# SPAC4H3.09 – Putative acyl carrier protein, mitochondrial, Schizosaccharomyces pombe

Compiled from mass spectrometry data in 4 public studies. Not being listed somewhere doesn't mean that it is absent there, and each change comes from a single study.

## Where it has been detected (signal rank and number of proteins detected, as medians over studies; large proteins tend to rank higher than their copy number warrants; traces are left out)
* cultured cells [no. 940 of 1800 (2 studies, 580 to 1300)]

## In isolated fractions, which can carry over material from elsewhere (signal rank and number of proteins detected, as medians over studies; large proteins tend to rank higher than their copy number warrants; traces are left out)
* cultured cells, culture medium [no. 250 of 2800 (1 study)]

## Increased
* Schizosaccharomyces pombe whole-cell lysates; phosphate-free medium for 12 h vs before starvation: 1.5x
* Schizosaccharomyces pombe whole-cell lysates; phosphate-free medium for 24 h vs before starvation: 1.8x

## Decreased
* culture medium of Schizosaccharomyces pombe cells grown in defined synthetic medium for 12 h; phosphate starvation for 12 h vs phosphate-replete medium: 3.4x (n=3)